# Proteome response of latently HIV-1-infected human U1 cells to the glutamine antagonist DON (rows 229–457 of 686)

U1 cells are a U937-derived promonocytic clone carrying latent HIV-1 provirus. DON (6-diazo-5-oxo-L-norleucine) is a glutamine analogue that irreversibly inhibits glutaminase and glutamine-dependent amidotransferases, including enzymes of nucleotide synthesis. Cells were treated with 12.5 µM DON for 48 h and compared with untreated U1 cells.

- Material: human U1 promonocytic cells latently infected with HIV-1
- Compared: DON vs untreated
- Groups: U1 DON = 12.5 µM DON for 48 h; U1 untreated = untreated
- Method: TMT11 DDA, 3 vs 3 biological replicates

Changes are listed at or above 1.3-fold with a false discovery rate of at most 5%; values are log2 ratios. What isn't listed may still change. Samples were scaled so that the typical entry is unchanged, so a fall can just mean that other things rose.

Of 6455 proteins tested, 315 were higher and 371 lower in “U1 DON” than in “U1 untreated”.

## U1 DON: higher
- GIMAP1 GTPase IMAP family member 1  +0.6, 3/3 agree
- USP11 Ubiquitin carboxyl-terminal hydrolase 11  +0.6, 3/3 agree
- MAP7 Ensconsin  +0.6, 2/2 agree
- HACD4 Very-long-chain (3R)-3-hydroxyacyl-CoA dehydratase 4  +0.6, 3/3 agree
- CYP20A1 Cytochrome P450 20A1  +0.6, 3/3 agree
- RAB31 Ras-related protein Rab-31  +0.6, 3/3 agree
- HP1BP3 Heterochromatin protein 1-binding protein 3  +0.6, 3/3 agree
- ZBTB7B Zinc finger and BTB domain-containing protein 7B  +0.5, 3/3 agree
- METAP1D Methionine aminopeptidase 1D, mitochondrial  +0.5, 3/3 agree
- SDSL Serine dehydratase-like  +0.5, 3/3 agree
- DHRS1 Dehydrogenase/reductase SDR family member 1  +0.5, 3/3 agree
- ATP5IF1 ATPase inhibitor, mitochondrial  +0.5, 3/3 agree
- ETV3 ETS translocation variant 3  +0.5, 3/3 agree
- MARK3 MAP/microtubule affinity-regulating kinase 3  +0.5, 3/3 agree
- DOP1A Protein DOP1A  +0.5, 3/3 agree
- PGPEP1 Pyroglutamyl-peptidase 1  +0.5, 3/3 agree
- SGO1 Shugoshin 1  +0.5, 2/2 agree
- SCCPDH Saccharopine dehydrogenase-like oxidoreductase  +0.5, 3/3 agree
- POR NADPH--cytochrome P450 reductase  +0.5, 3/3 agree
- CASP7 Caspase-7  +0.5, 3/3 agree
- CTCF Transcriptional repressor CTCF  +0.5, 3/3 agree
- DENND1B DENN domain-containing protein 1B  +0.5, 3/3 agree
- ETFB Electron transfer flavoprotein subunit beta  +0.5, 3/3 agree
- RAB13 Ras-related protein Rab-13  +0.5, 3/3 agree
- AHCYL2 Adenosylhomocysteinase 3  +0.5, 3/3 agree
- EIF1B Eukaryotic translation initiation factor 1b  +0.5, 3/3 agree
- MAP4K1 Mitogen-activated protein kinase kinase kinase kinase 1  +0.5, 3/3 agree
- NCF2 Neutrophil cytosol factor 2  +0.5, 3/3 agree
- CLK1 Dual specificity protein kinase CLK1  +0.5, 3/3 agree
- GAS7 Growth arrest-specific protein 7  +0.5, 3/3 agree
- INCENP Inner centromere protein  +0.5, 3/3 agree
- UPP1 Uridine phosphorylase 1  +0.5, 3/3 agree
- RRAS Ras-related protein R-Ras  +0.5, 3/3 agree
- ARL13B ADP-ribosylation factor-like protein 13B  +0.5, 2/2 agree
- ARHGAP27 Rho GTPase-activating protein 27  +0.5, 3/3 agree
- SDR39U1 Epimerase family protein SDR39U1  +0.5, 2/2 agree
- CHD2 Chromodomain-helicase-DNA-binding protein 2  +0.5, 3/3 agree
- KIF23 Kinesin-like protein KIF23  +0.5, 3/3 agree
- SFXN3 Sideroflexin-3  +0.5, 3/3 agree
- SOAT1 Sterol O-acyltransferase 1  +0.5, 3/3 agree
- DHRS7B Dehydrogenase/reductase SDR family member 7B  +0.5, 3/3 agree
- ABHD17C Alpha/beta hydrolase domain-containing protein 17C  +0.5, 3/3 agree
- MNDA Myeloid cell nuclear differentiation antigen  +0.5, 3/3 agree
- FAM98C Protein FAM98C  +0.5, 3/3 agree
- NCF4 Neutrophil cytosol factor 4  +0.5, 3/3 agree
- TSPO Translocator protein  +0.5, 3/3 agree
- MPDU1 Mannose-P-dolichol utilization defect 1 protein  +0.5, 3/3 agree
- TES Testin  +0.5, 3/3 agree
- CMPK2 UMP-CMP kinase 2, mitochondrial  +0.5, 3/3 agree
- TUT1 Speckle targeted PIP5K1A-regulated poly(A) polymerase  +0.5, 3/3 agree
- SECISBP2L Selenocysteine insertion sequence-binding protein 2-like  +0.5, 3/3 agree
- GAPDHS Glyceraldehyde-3-phosphate dehydrogenase, testis-specific  +0.5, 2/2 agree
- OGT UDP-N-acetylglucosamine--peptide N-acetylglucosaminyltransferase 110 kDa subunit  +0.5, 3/3 agree
- CDCA8 Borealin  +0.5, 3/3 agree
- IFI35 Interferon-induced 35 kDa protein  +0.5, 3/3 agree
- GPD2 Glycerol-3-phosphate dehydrogenase, mitochondrial  +0.5, 3/3 agree
- FAAH Fatty-acid amide hydrolase 1  +0.5, 3/3 agree
- PGRMC1 Membrane-associated progesterone receptor component 1  +0.5, 3/3 agree
- EHD2 EH domain-containing protein 2  +0.5, 3/3 agree
- CGAS Cyclic GMP-AMP synthase  +0.5, 3/3 agree
- TOR4A Torsin-4A  +0.5, 3/3 agree
- ARL6IP6 ADP-ribosylation factor-like protein 6-interacting protein 6  +0.5, 3/3 agree
- DECR2 Peroxisomal 2,4-dienoyl-CoA reductase [(3E)-enoyl-CoA-producing]  +0.5, 3/3 agree
- NHSL1 NHS-like protein 1  +0.5, 3/3 agree
- CD38 ADP-ribosyl cyclase/cyclic ADP-ribose hydrolase 1  +0.5, 3/3 agree
- ECH1 Delta(3,5)-Delta(2,4)-dienoyl-CoA isomerase, mitochondrial  +0.5, 3/3 agree
- FHL3 Four and a half LIM domains protein 3  +0.5, 3/3 agree
- GOLPH3L Golgi phosphoprotein 3-like  +0.5, 3/3 agree
- HMGB2 High mobility group protein B2  +0.5, 3/3 agree
- DECR1 2,4-dienoyl-CoA reductase [(3E)-enoyl-CoA-producing], mitochondrial  +0.5, 3/3 agree
- UBA7 Ubiquitin-like modifier-activating enzyme 7  +0.5, 3/3 agree
- AKAP17A A-kinase anchor protein 17A  +0.5, 3/3 agree
- RASAL3 RAS protein activator like-3  +0.5, 3/3 agree
- LMF2 Lipase maturation factor 2  +0.5, 3/3 agree
- KIF4A Chromosome-associated kinesin KIF4A  +0.5, 3/3 agree
- GPX4 Phospholipid hydroperoxide glutathione peroxidase GPX4  +0.5, 3/3 agree
- LBR Delta(14)-sterol reductase LBR  +0.5, 3/3 agree
- EVL Ena/VASP-like protein  +0.5, 3/3 agree
- MECP2 Methyl-CpG-binding protein 2  +0.5, 3/3 agree
- H2AX Histone H2AX  +0.5, 3/3 agree
- nef Protein Nef from Human immunodeficiency virus type 1 group M subtype B  +0.5, 2/2 agree
- MYBL2 Myb-related protein B  +0.5, 3/3 agree
- ZNF48 Zinc finger protein 48  +0.5, 3/3 agree
- ZNF512 Zinc finger protein 512  +0.5, 3/3 agree
- AIF1 Allograft inflammatory factor 1  +0.5, 3/3 agree
- TRIM22 E3 ubiquitin-protein ligase TRIM22  +0.5, 3/3 agree
- PLEKHO2 Pleckstrin homology domain-containing family O member 2  +0.5, 3/3 agree
- TMEM214 Transmembrane protein 214  +0.5, 3/3 agree
- KDSR 3-ketodihydrosphingosine reductase  +0.5, 3/3 agree
- DMAP1 DNA methyltransferase 1-associated protein 1  +0.5, 3/3 agree
- ABHD6 Monoacylglycerol lipase ABHD6  +0.4, 3/3 agree
- OPTN Optineurin  +0.4, 3/3 agree
- SLC2A3 Solute carrier family 2, facilitated glucose transporter member 3  +0.4, 3/3 agree
- PIK3AP1 Phosphoinositide 3-kinase adapter protein 1  +0.4, 3/3 agree
- HSD17B12 Very-long-chain 3-oxoacyl-CoA reductase  +0.4, 3/3 agree
- TXNIP Thioredoxin-interacting protein  +0.4, 3/3 agree
- BTN2A1 Butyrophilin subfamily 2 member A1  +0.4, 3/3 agree
- IDH2 Isocitrate dehydrogenase [NADP], mitochondrial  +0.4, 3/3 agree
- RBCK1 RanBP-type and C3HC4-type zinc finger-containing protein 1  +0.4, 3/3 agree
- CBX8 Chromobox protein homolog 8  +0.4, 3/3 agree
- HCK Tyrosine-protein kinase HCK  +0.4, 3/3 agree
- RBMXL1 RNA binding motif protein, X-linked-like-1  +0.4, 3/3 agree
- TAPT1 Transmembrane anterior posterior transformation protein 1 homolog  +0.4, 3/3 agree
- CMAS N-acylneuraminate cytidylyltransferase  +0.4, 3/3 agree
- SH3RF1 E3 ubiquitin-protein ligase SH3RF1  +0.4, 3/3 agree
- ICAM1 Intercellular adhesion molecule 1  +0.4, 3/3 agree
- CD101 Immunoglobulin superfamily member 2  +0.4, 3/3 agree
- SLC39A7 Zinc transporter SLC39A7  +0.4, 3/3 agree
- BRPF1 Peregrin  +0.4, 3/3 agree
- PRKCSH Glucosidase 2 subunit beta  +0.4, 3/3 agree
- CALCOCO1 Calcium-binding and coiled-coil domain-containing protein 1  +0.4, 3/3 agree
- DENND2D DENN domain-containing protein 2D  +0.4, 3/3 agree
- UBE2C Ubiquitin-conjugating enzyme E2 C  +0.4, 3/3 agree
- CCDC88B Coiled-coil domain-containing protein 88B  +0.4, 3/3 agree

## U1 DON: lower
- MYH8 Myosin-8  -0.6, 2/2 agree
- BRIX1 Ribosome biogenesis protein BRX1 homolog  -0.6, 3/3 agree
- RPL7A Large ribosomal subunit protein eL8  -0.6, 3/3 agree
- KIAA1143 Uncharacterized protein KIAA1143  -0.6, 3/3 agree
- NACA Nascent polypeptide-associated complex subunit alpha  -0.6, 3/3 agree
- IRF2BP2 Interferon regulatory factor 2-binding protein 2  -0.6, 3/3 agree
- MRPL34 Large ribosomal subunit protein bL34m  -0.6, 3/3 agree
- RNF181 E3 ubiquitin-protein ligase RNF181  -0.6, 3/3 agree
- PUM3 Pumilio homolog 3  -0.6, 3/3 agree
- TRIAP1 TP53-regulated inhibitor of apoptosis 1  -0.6, 3/3 agree
- SRFBP1 Serum response factor-binding protein 1  -0.6, 3/3 agree
- DHPS Deoxyhypusine synthase  -0.6, 3/3 agree
- STOM Stomatin  -0.6, 3/3 agree
- RPS10 Small ribosomal subunit protein eS10  -0.6, 3/3 agree
- RPL13 Large ribosomal subunit protein eL13  -0.6, 3/3 agree
- RPS27A Ubiquitin-ribosomal protein eS31 fusion protein  -0.6, 3/3 agree
- SLC1A5 Neutral amino acid transporter B(0)  -0.6, 3/3 agree
- RPL23A Large ribosomal subunit protein uL23  -0.6, 3/3 agree
- HENMT1 Small RNA 2'-O-methyltransferase  -0.6, 3/3 agree
- MRPL41 Large ribosomal subunit protein mL41  -0.6, 3/3 agree
- RIOK2 Serine/threonine-protein kinase RIO2  -0.6, 3/3 agree
- C9orf78 Splicing factor C9orf78  -0.6, 3/3 agree
- RPL19 Large ribosomal subunit protein eL19  -0.6, 3/3 agree
- RPS24 Small ribosomal subunit protein eS24  -0.6, 3/3 agree
- ZFAND6 AN1-type zinc finger protein 6  -0.6, 3/3 agree
- MEF2D Myocyte-specific enhancer factor 2D  -0.6, 3/3 agree
- RPS15 Small ribosomal subunit protein uS19  -0.6, 3/3 agree
- MRC2 C-type mannose receptor 2  -0.6, 3/3 agree
- CDCA2 Cell division cycle-associated protein 2  -0.6, 3/3 agree
- RRP12 RRP12-like protein  -0.6, 3/3 agree
- SRSF2 Serine/arginine-rich splicing factor 2  -0.6, 3/3 agree
- MRPS28 Small ribosomal subunit protein bS1m  -0.6, 3/3 agree
- RFLNB Refilin-B  -0.6, 3/3 agree
- FASTKD2 FAST kinase domain-containing protein 2, mitochondrial  -0.6, 3/3 agree
- UCK2 Uridine-cytidine kinase 2  -0.6, 3/3 agree
- COA1 Cytochrome c oxidase assembly factor 1 homolog  -0.6, 3/3 agree
- NACA2 Nascent polypeptide-associated complex subunit alpha-2  -0.6, 3/3 agree
- SLC16A1 Monocarboxylate transporter 1  -0.6, 3/3 agree
- LIX1L LIX1-like protein  -0.6, 2/2 agree
- RPL32 Large ribosomal subunit protein eL32  -0.6, 3/3 agree
- DNA2 DNA replication ATP-dependent helicase/nuclease DNA2  -0.6, 3/3 agree
- CHEK1 Serine/threonine-protein kinase Chk1  -0.6, 3/3 agree
- MRPS23 Small ribosomal subunit protein mS23  -0.6, 3/3 agree
- NOP53 Ribosome biogenesis protein NOP53  -0.6, 3/3 agree
- RO60 RNA-binding protein RO60  -0.6, 3/3 agree
- RPL34 Large ribosomal subunit protein eL34  -0.6, 3/3 agree
- TCF12 Transcription factor 12  -0.6, 3/3 agree
- CD99 CD99 antigen  -0.6, 3/3 agree
- PTCD1 Pentatricopeptide repeat-containing protein 1, mitochondrial  -0.6, 3/3 agree
- ABT1 Activator of basal transcription 1  -0.6, 3/3 agree
- CAPRIN1 Caprin-1  -0.6, 3/3 agree
- TYMS Thymidylate synthase  -0.6, 3/3 agree
- COA7 Cytochrome c oxidase assembly factor 7  -0.6, 3/3 agree
- STUB1 E3 ubiquitin-protein ligase CHIP  -0.6, 3/3 agree
- CNOT2 CCR4-NOT transcription complex subunit 2  -0.6, 3/3 agree
- SNRPF Small nuclear ribonucleoprotein F  -0.6, 3/3 agree
- DDX24 ATP-dependent RNA helicase DDX24  -0.6, 3/3 agree
- RPL7 Large ribosomal subunit protein uL30  -0.6, 3/3 agree
- FAR1 Fatty acyl-CoA reductase 1  -0.6, 3/3 agree
- TFB1M Dimethyladenosine transferase 1, mitochondrial  -0.6, 3/3 agree
- OGA Protein O-GlcNAcase  -0.6, 3/3 agree
- C9orf40 Uncharacterized protein C9orf40  -0.5, 3/3 agree
- PNO1 RNA-binding protein PNO1  -0.5, 3/3 agree
- SDAD1 Protein SDA1 homolog  -0.5, 3/3 agree
- ZNG1B Zinc-regulated GTPase metalloprotein activator 1B  -0.5, 3/3 agree
- GIGYF1 GRB10-interacting GYF protein 1  -0.5, 3/3 agree
- RPL21 Large ribosomal subunit protein eL21  -0.5, 3/3 agree
- RPL35A Large ribosomal subunit protein eL33  -0.5, 3/3 agree
- COA6 Cytochrome c oxidase assembly factor 6 homolog  -0.5, 3/3 agree
- SLC29A1 Equilibrative nucleoside transporter 1  -0.5, 3/3 agree
- TSR3 18S rRNA aminocarboxypropyltransferase  -0.5, 3/3 agree
- CCDC12 Coiled-coil domain-containing protein 12  -0.5, 3/3 agree
- AP3B2 AP-3 complex subunit beta-2  -0.5, 3/3 agree
- AAMP Angio-associated migratory cell protein  -0.5, 3/3 agree
- RBM19 Probable RNA-binding protein 19  -0.5, 3/3 agree
- IMP3 U3 small nucleolar ribonucleoprotein protein IMP3  -0.5, 3/3 agree
- RACK1 Small ribosomal subunit protein RACK1  -0.5, 3/3 agree
- RPS13 Small ribosomal subunit protein uS15  -0.5, 3/3 agree
- NAF1 H/ACA ribonucleoprotein complex non-core subunit NAF1  -0.5, 3/3 agree
- SLC5A6 Sodium-dependent multivitamin transporter  -0.5, 3/3 agree
- RPL12 Large ribosomal subunit protein uL11  -0.5, 3/3 agree
- BRD2 Bromodomain-containing protein 2  -0.5, 3/3 agree
- OAT Ornithine aminotransferase, mitochondrial  -0.5, 3/3 agree
- MRPL3 Large ribosomal subunit protein uL3m  -0.5, 3/3 agree
- NDUFA8 NADH dehydrogenase [ubiquinone] 1 alpha subcomplex subunit 8  -0.5, 3/3 agree
- MRPL14 Large ribosomal subunit protein uL14m  -0.5, 3/3 agree
- UTP3 Something about silencing protein 10  -0.5, 3/3 agree
- RPL5 Large ribosomal subunit protein uL18  -0.5, 3/3 agree
- RCL1 RNA 3'-terminal phosphate cyclase-like protein  -0.5, 3/3 agree
- RPL18A Large ribosomal subunit protein eL20  -0.5, 3/3 agree
- MRPL28 Large ribosomal subunit protein bL28m  -0.5, 3/3 agree
- RPL6 Large ribosomal subunit protein eL6  -0.5, 3/3 agree
- MARCKS Myristoylated alanine-rich C-kinase substrate  -0.5, 3/3 agree
- RPL3 Large ribosomal subunit protein uL3  -0.5, 3/3 agree
- ITGA4 Integrin alpha-4  -0.5, 3/3 agree
- ADAM15 Disintegrin and metalloproteinase domain-containing protein 15  -0.5, 2/2 agree
- HSBP1 Heat shock factor-binding protein 1  -0.5, 3/3 agree
- RPL4 Large ribosomal subunit protein uL4  -0.5, 3/3 agree
- CCDC186 Coiled-coil domain-containing protein 186  -0.5, 3/3 agree
- SATB2 DNA-binding protein SATB2  -0.5, 3/3 agree
- MRPS30 Large ribosomal subunit protein mL65  -0.5, 3/3 agree
- TPI1 Triosephosphate isomerase  -0.5, 3/3 agree
- PSEN1 Presenilin-1  -0.5, 3/3 agree
- PUM1 Pumilio homolog 1  -0.5, 3/3 agree
- WDR43 WD repeat-containing protein 43  -0.5, 3/3 agree
- MRPL19 Large ribosomal subunit protein bL19m  -0.5, 3/3 agree
- RPL27A Large ribosomal subunit protein uL15  -0.5, 3/3 agree
- MBP Myelin basic protein  -0.5, 3/3 agree
- ESF1 ESF1 homolog  -0.5, 3/3 agree
- FDFT1 Squalene synthase  -0.5, 3/3 agree
- BAK1 Bcl-2 homologous antagonist/killer  -0.5, 3/3 agree
- MRPL43 Large ribosomal subunit protein mL43  -0.5, 3/3 agree
- TIMM17A Mitochondrial import inner membrane translocase subunit Tim17-A  -0.5, 3/3 agree
- SLC39A10 Zinc transporter ZIP10  -0.5, 3/3 agree
- ADI1 Acireductone dioxygenase  -0.5, 3/3 agree